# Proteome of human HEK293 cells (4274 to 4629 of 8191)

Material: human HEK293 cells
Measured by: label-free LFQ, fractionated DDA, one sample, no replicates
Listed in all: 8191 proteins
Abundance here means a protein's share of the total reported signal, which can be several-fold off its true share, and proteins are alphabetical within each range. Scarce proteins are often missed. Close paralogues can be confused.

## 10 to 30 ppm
gene	protein name
ACBD5	Acyl-CoA-binding domain-containing protein 5
ACOT8	Acyl-coenzyme A thioesterase 8
ACSF3	Malonate--CoA ligase ACSF3, mitochondrial
ADAM17	Disintegrin and metalloproteinase domain-containing protein 17
ADCY9	Adenylate cyclase type 9
ADGRL2	Adhesion G protein-coupled receptor L2
AKR1D1	Aldo-keto reductase family 1 member D1
ALG2	Alpha-1,3/1,6-mannosyltransferase ALG2
ALG5	Dolichyl-phosphate beta-glucosyltransferase
APC	Adenomatous polyposis coli protein
APOBEC3C	DNA dC->dU-editing enzyme APOBEC-3C
APOOL	MICOS complex subunit MIC27
ARG2	Arginase-2, mitochondrial
ARHGAP18	Rho GTPase-activating protein 18
ARHGAP8	Rho GTPase-activating protein 8
ARID3A	AT-rich interactive domain-containing protein 3A
ARL14EP	ARL14 effector protein
ARNT	Aryl hydrocarbon receptor nuclear translocator
ASAP2	Arf-GAP with SH3 domain, ANK repeat and PH domain-containing protein 2
ASL	Argininosuccinate lyase
ASPM	Abnormal spindle-like microcephaly-associated protein
ATAD2B	ATPase family AAA domain-containing protein 2B
ATG16L1	Autophagy-related protein 16-1
ATL3	Atlastin-3
ATP6	ATP synthase subunit a
ATP6V0A2	V-type proton ATPase 116 kDa subunit a 2
AUH	Methylglutaconyl-CoA hydratase, mitochondrial
AVL9	Late secretory pathway protein AVL9 homolog
B4DQZ7	cDNA FLJ50838, highly similar to Apoptotic chromatin condensation inducer in thenucleus
BCAP29	B-cell receptor-associated protein 29
BCAS3	BCAS3 microtubule associated cell migration factor
BCL10	B-cell lymphoma/leukemia 10
BCL9	B-cell CLL/lymphoma 9 protein
BDH2	Dehydrogenase/reductase SDR family member 6
BET1	BET1 homolog
BLOC1S3	Biogenesis of lysosome-related organelles complex 1 subunit 3
BLOC1S5	Biogenesis of lysosome-related organelles complex 1 subunit 5
BORCS7	BLOC-1-related complex subunit 7
BRIP1	Fanconi anemia group J protein
BRPF1	Peregrin
BUD13	BUD13 homolog
C11orf54	Ester hydrolase C11orf54
C1orf122	Uncharacterized protein C1orf122
C2orf49	Ashwin
CAP2	Adenylyl cyclase-associated protein 2
CARNMT1	Carnosine N-methyltransferase
CASP6	Caspase-6
CBX4	E3 SUMO-protein ligase CBX4
CCDC85C	Coiled-coil domain-containing protein 85C
CCNH	Cyclin-H
CCNT2	Cyclin-T2
CD276	CD276 antigen
CDC26	Anaphase-promoting complex subunit CDC26
CDCA2	Cell division cycle-associated protein 2
CDK13	Cyclin-dependent kinase 13
CDK2AP1	Cyclin-dependent kinase 2-associated protein 1
CDKAL1	Threonylcarbamoyladenosine tRNA methylthiotransferase
CDYL	Chromodomain Y-like protein
CENPH	Centromere protein H
CEP41	Centrosomal protein of 41 kDa
CETN3	Centrin-3
CFAP36	Cilia- and flagella-associated protein 36
CHCHD1	Small ribosomal subunit protein mS37
CHDH	Choline dehydrogenase, mitochondrial
CHRAC1	Chromatin accessibility complex protein 1
CIAO3	Cytosolic iron-sulfur assembly component 3
CLCN3	H(+)/Cl(-) exchange transporter 3
CLP1	Polyribonucleotide 5'-hydroxyl-kinase Clp1
CLYBL	Citramalyl-CoA lyase, mitochondrial
CNOT6L	CCR4-NOT transcription complex subunit 6-like
COMMD10	COMM domain-containing protein 10
COMMD3-BMI1	Polycomb complex protein BMI-1
COMMD4	COMM domain-containing protein 4
COQ3	Ubiquinone biosynthesis O-methyltransferase, mitochondrial
COX11	Cytochrome c oxidase assembly protein COX11, mitochondrial
CPT1A	Carnitine O-palmitoyltransferase 1, liver isoform
CRYBG3	Very large A-kinase anchor protein
CWF19L2	CWF19-like protein 2
CXorf38	Uncharacterized protein CXorf38
D7PBN3	Epithelial splicing regulatory protein 1
DAB2IP	Disabled homolog 2-interacting protein
DAPK3	Death-associated protein kinase 3
DCAF11	DDB1- and CUL4-associated factor 11
DCAF16	DDB1- and CUL4-associated factor 16
DDHD1	Phospholipase DDHD1
DDHD2	Triacylglycerol hydrolase DDHD2
DENND10/DENND10P1	DENN domain-containing protein 10
DHRS7B	Dehydrogenase/reductase SDR family member 7B
DHX34	Probable ATP-dependent RNA helicase DHX34
DNAJC1	DnaJ homolog subfamily C member 1
DNAJC12	DnaJ homolog subfamily C member 12
DOCK1	Dedicator of cytokinesis protein 1
DOCK5	Dedicator of cytokinesis protein 5
DOCK9	Dedicator of cytokinesis 9
DSN1	Kinetochore-associated protein DSN1 homolog
DUSP11	RNA/RNP complex-1-interacting phosphatase
ECE1	Endothelin-converting enzyme 1
ELOVL5	Very long chain fatty acid elongase 5
EP300	Histone acetyltransferase p300
ERICH1	Glutamate-rich protein 1
ESS2	Splicing factor ESS-2 homolog
EVI5	Ecotropic viral integration site 5 protein homolog
FAM177A1	Protein FAM177A1
FBXL19	F-box/LRR-repeat protein 19
FBXO5	F-box only protein 5
FBXO7	F-box only protein 7
FIS1	Mitochondrial fission 1 protein
FKBP14	Peptidyl-prolyl cis-trans isomerase FKBP14
FNBP1	Formin-binding protein 1
FOXO3	Forkhead box protein O3
FRA10AC1	Protein FRA10AC1
FXYD5	FXYD domain-containing ion transport regulator 5
GCC1	GRIP and coiled-coil domain-containing protein 1
GDPD1	Lysophospholipase D GDPD1
GGPS1	Geranylgeranyl pyrophosphate synthase
GIT2	GIT ArfGAP 2
GNAI1	Guanine nucleotide-binding protein G(i) subunit alpha-1
GNAQ	Guanine nucleotide-binding protein G(q) subunit alpha
GNPAT	Dihydroxyacetone phosphate acyltransferase
GRB10	Growth factor receptor-bound protein 10
GSTZ1	Maleylacetoacetate isomerase
GTSE1	G2 and S phase-expressed protein 1
hCG_1994888	Guanine nucleotide-binding protein subunit gamma
HDAC8	Histone deacetylase 8
HIC2	Hypermethylated in cancer 2 protein
HLA-C	HLA class I histocompatibility antigen, C alpha chain
HLCS	Biotin--protein ligase
HMOX1	Heme oxygenase 1
HPS6	BLOC-2 complex member HPS6
HSD17B8	(3R)-3-hydroxyacyl-CoA dehydrogenase
HSP90AA4P	Putative heat shock protein HSP 90-alpha A4
HUS1	Checkpoint protein HUS1
ICE1	Little elongation complex subunit 1
IFT140	Intraflagellar transport protein 140 homolog
IFT74	Intraflagellar transport protein 74 homolog
INPP5B	Type II inositol 1,4,5-trisphosphate 5-phosphatase
INTS10	Integrator complex subunit 10
IPO13	Importin-13
ITGA4	Integrin alpha-4
ITGA5	Integrin alpha-5
ITSN2	Intersectin-2
JUN	Transcription factor Jun
KAT8	Histone acetyltransferase KAT8
KDM1B	Lysine-specific histone demethylase 2
KDSR	3-ketodihydrosphingosine reductase
KGD4	Alpha-ketoglutarate dehydrogenase component 4
KHDRBS3	KH domain-containing, RNA-binding, signal transduction-associated protein 3
KIDINS220	Kinase D-interacting substrate of 220 kDa
KIF1C	Kinesin-like protein KIF1C
KIF7	Kinesin-like protein KIF7
KLF4	Krueppel-like factor 4
L3MBTL3	Lethal(3)malignant brain tumor-like protein 3
LAMTOR4	Ragulator complex protein LAMTOR4
LIN7A	Protein lin-7 homolog A
LMO7	LIM domain 7
LPCAT2	Lysophosphatidylcholine acyltransferase 2
LRRC1	Leucine-rich repeat-containing protein 1
MAOA	Amine oxidase [flavin-containing] A
MAP2K6	Dual specificity mitogen-activated protein kinase kinase 6
MAPKAPK3	MAP kinase-activated protein kinase 3
MAPKAPK5	MAP kinase-activated protein kinase 5
MARS2	Methionine--tRNA ligase, mitochondrial
MBD2	Methyl-CpG-binding domain protein 2
MBLAC2	Acyl-coenzyme A thioesterase MBLAC2
MED8	Mediator of RNA polymerase II transcription subunit 8
MGARP	Protein MGARP
MGST2	Microsomal glutathione S-transferase 2
MIS18BP1	Mis18-binding protein 1
MLH1	DNA mismatch repair protein Mlh1
MMS22L	Protein MMS22-like
MPHOSPH6	M-phase phosphoprotein 6
MPP7	MAGUK p55 subfamily member 7
MRFAP1	MORF4 family-associated protein 1
MRPS18C	Small ribosomal subunit protein bS18m
MT-ATP8	ATP synthase F(0) complex subunit 8
MT-CYB	Cytochrome b
MTG1	Mitochondrial GTPase 1
MTMR2	Phosphatidylinositol-3,5-bisphosphate 3-phosphatase MTMR2
MYBPC3	Myosin-binding protein C, cardiac-type
MYEF2	Myelin expression factor 2
MYO19	Unconventional myosin-XIX
NAA16	N-alpha-acetyltransferase 16, NatA auxiliary subunit
NBEAL2	Neurobeachin-like protein 2
NCAPH2	Condensin-2 complex subunit H2
NDUFA11	NADH dehydrogenase [ubiquinone] 1 alpha subcomplex subunit 11
NDUFC1	NADH dehydrogenase [ubiquinone] 1 subunit C1, mitochondrial
NEDD4	
NEDD4L	E3 ubiquitin-protein ligase NEDD4-like
NEMP1	Nuclear envelope integral membrane protein 1
NFKBIB	NF-kappa-B inhibitor beta
NHEJ1	Non-homologous end-joining factor 1
NHSL1	NHS-like protein 1
NOL12	Nucleolar protein 12
NSUN6	tRNA (cytosine(72)-C(5))-methyltransferase NSUN6
NUBPL	Iron-sulfur cluster transfer protein NUBPL
NUP42	Nucleoporin NUP42
OTUD5	OTU domain-containing protein 5
OXNAD1	Oxidoreductase NAD-binding domain-containing protein 1
OXSM	3-oxoacyl-[acyl-carrier-protein] synthase, mitochondrial
P3H4	Endoplasmic reticulum protein SC65
PACS1	Phosphofurin acidic cluster sorting protein 1
PAX6	Paired box protein Pax-6
PCGF6	Polycomb group RING finger protein 6
PCLAF	PCNA-associated factor
PDCD2	Programmed cell death protein 2
PDE4DIP	Myomegalin
PDZD8	PDZ domain-containing protein 8
Pe7Fe14	non-specific protein-tyrosine kinase
PEA15	Astrocytic phosphoprotein PEA-15
PFKFB2	6-phosphofructo-2-kinase/fructose-2,6-bisphosphatase 2
PGGT1B	Geranylgeranyl transferase type-1 subunit beta
PGM2L1	Glucose 1,6-bisphosphate synthase
PGS1	CDP-diacylglycerol--glycerol-3-phosphate 3-phosphatidyltransferase, mitochondrial
PHKA2	Phosphorylase b kinase regulatory subunit alpha, liver isoform
PHKB	Phosphorylase b kinase regulatory subunit beta
PIBF1	Progesterone-induced-blocking factor 1
PIGK	GPI-anchor transamidase
PIP4K2B	Phosphatidylinositol 5-phosphate 4-kinase type-2 beta
PKN3	Serine/threonine-protein kinase N3
PLA2G4A	Cytosolic phospholipase A2
PLBD2	Putative phospholipase B-like 2
PLXNA1	Plexin-A1
PMS1	PMS1 protein homolog 1
PNKD	Probable thioesterase PNKD
PNPLA6	Patatin-like phospholipase domain-containing protein 6
POLE2	DNA polymerase epsilon subunit 2
POMP	Proteasome maturation protein
POTEE	POTE ankyrin domain family member E
POU3F2	POU domain, class 3, transcription factor 2
PPFIA3	Liprin-alpha-3
PPP2R5A	Serine/threonine-protein phosphatase 2A 56 kDa regulatory subunit alpha isoform
PRKACA	cAMP-dependent protein kinase catalytic subunit alpha
PRKD2	Serine/threonine-protein kinase D2
PRPF18	Pre-mRNA-splicing factor 18
PSMG4	Proteasome assembly chaperone 4
PTER	N-acetyltaurine hydrolase
RAB11FIP5	Rab11 family-interacting protein 5
RAB12	Ras-related protein Rab-12
RABGAP1L	Rab GTPase-activating protein 1-like
RAD1	Cell cycle checkpoint protein RAD1
RALGAPB	Ral GTPase-activating protein subunit beta
RANBP10	Ran-binding protein 10
RAVER2	Ribonucleoprotein PTB-binding 2
RB1	Retinoblastoma-associated protein
RBM15B	Putative RNA-binding protein 15B
RBM38	RNA-binding protein 38
RBM7	RNA-binding protein 7
RBMX2	RNA-binding motif protein, X-linked 2
RBMXL1	RNA binding motif protein, X-linked-like-1
RECQL4	ATP-dependent DNA helicase Q4
RECQL5	ATP-dependent DNA helicase Q5
REL	Proto-oncogene c-Rel
RETSAT	All-trans-retinol 13,14-reductase
RFTN1	Raftlin
RGPD3	RanBP2-like and GRIP domain-containing protein 3
RIDA	2-iminobutanoate/2-iminopropanoate deaminase
RIOK2	Serine/threonine-protein kinase RIO2
RIPOR1	Rho family-interacting cell polarization regulator 1
RNF31	E3 ubiquitin-protein ligase RNF31
RPUSD3	Mitochondrial mRNA pseudouridine synthase RPUSD3
RREB1	Ras-responsive element-binding protein 1
RSL24D1	Probable ribosome biogenesis protein RLP24
RUSC1	RUN and SH3 domain containing 1
RWDD4	RWD domain-containing protein 4
SAMD4B	Protein Smaug homolog 2
SARS2	Serine--tRNA ligase, mitochondrial
SAV1	Protein salvador homolog 1
SCRN2	Secernin-2
SESN1	Sestrin-1
SH2D4A	SH2 domain-containing protein 4A
SH3BP1	SH3 domain-binding protein 1
SIGMAR1	Sigma non-opioid intracellular receptor 1
SIN3B	Paired amphipathic helix protein Sin3b
SIPA1L3	Signal-induced proliferation-associated 1-like protein 3
SIRT2	NAD-dependent protein deacetylase sirtuin-2
SIRT5	NAD-dependent protein deacylase sirtuin-5, mitochondrial
SLC25A20	Mitochondrial carnitine/acylcarnitine carrier protein
SLC30A1	Proton-coupled zinc antiporter SLC30A1
SLC33A1	Acetyl-coenzyme A transporter 1
SLC35B2	Adenosine 3'-phospho 5'-phosphosulfate transporter 1
SLC35F6	Solute carrier family 35 member F6
SLC39A7	Zinc transporter SLC39A7
SLC7A1	High affinity cationic amino acid transporter 1
SMAD5	Mothers against decapentaplegic homolog 5
SMARCA2	SWI/SNF-related matrix-associated actin-dependent regulator of chromatin subfamily A member 2
SMYD3	Histone-lysine N-methyltransferase SMYD3
SNX17	Sorting nexin-17
SNX18	Sorting nexin-18
SNX30	Sorting nexin-30
SOS1	Son of sevenless homolog 1
SP100	Nuclear autoantigen Sp-100
SPATS2	Spermatogenesis-associated serine-rich protein 2
SPDL1	Protein Spindly
SQLE	Squalene monooxygenase
SSBP4	Single-stranded DNA-binding protein 4
STAM2	Signal transducing adapter molecule 2
STK11IP	Serine/threonine-protein kinase 11-interacting protein
SUPT7L	STAGA complex 65 subunit gamma
SYK	Tyrosine-protein kinase SYK
SYNE3	Nesprin-3
SYNJ2	Synaptojanin-2
TADA2B	Transcriptional adapter 2-beta
TAF2	Transcription initiation factor TFIID subunit 2
TAF8	Transcription initiation factor TFIID subunit 8
TAP2	Antigen peptide transporter 2
TBC1D24	TBC1 domain family member 24
TBC1D2B	TBC1 domain family member 2B
TDRD3	Tudor domain-containing protein 3
TERF2	Telomeric repeat-binding factor 2
TFAP4	Transcription factor AP-4
TGOLN2	Trans-Golgi network integral membrane protein 2
TGS1	Trimethylguanosine synthase
TMEM102	Transmembrane protein 102
TMEM192	Transmembrane protein 192
TMEM209	Transmembrane protein 209
TMEM245	Transmembrane protein 245
TMEM41B	Transmembrane protein 41B
TMEM70	Transmembrane protein 70, mitochondrial
TMOD1	Tropomodulin-1
TOLLIP	Toll-interacting protein
TOM1	Target of Myb1 membrane trafficking protein
TOP3B	DNA topoisomerase 3-beta-1
TPD52L1	Tumor protein D53
TPM2	Tropomyosin 2
TRIOBP	TRIO and F-actin-binding protein
TRMT10A	tRNA methyltransferase 10 homolog A
TRPS1	Zinc finger transcription factor Trps1
TSC22D4	TSC22 domain family protein 4
TSEN34	tRNA-splicing endonuclease subunit Sen34
TSPAN3	Tetraspanin-3
TTF1	Transcription termination factor 1
TTI2	TELO2-interacting protein 2
TUBGCP6	Gamma-tubulin complex component 6
UBE2J1	Ubiquitin-conjugating enzyme E2 J1
UCKL1	Uridine-cytidine kinase-like 1
UHRF2	E3 ubiquitin-protein ligase UHRF2
UQCC1	Ubiquinol-cytochrome c reductase complex assembly factor 1
USP28	Ubiquitin carboxyl-terminal hydrolase 28
UXT	Protein UXT
VARS2	Valine--tRNA ligase, mitochondrial
VKORC1L1	vitamin-K-epoxide reductase (warfarin-sensitive)
VPS39	Vam6/Vps39-like protein
WASH3P/WASH2P/WASHC1	Putative WAS protein family homolog 3
WDCP	WD repeat and coiled-coil-containing protein
WDR13	WDR13
WDR62	WD repeat-containing protein 62
YBEY	Endoribonuclease YbeY
YIF1A	Protein YIF1A
YJU2	Splicing factor YJU2
YTHDF1	YTH domain-containing family protein 1
ZCCHC9	Zinc finger CCHC domain-containing protein 9
ZEB1	Zinc finger E-box-binding homeobox 1
ZKSCAN8	Zinc finger protein with KRAB and SCAN domains 8
ZNF143	Zinc finger protein 143
ZNF460	Zinc finger protein 460
ZNG1B	Zinc-regulated GTPase metalloprotein activator 1B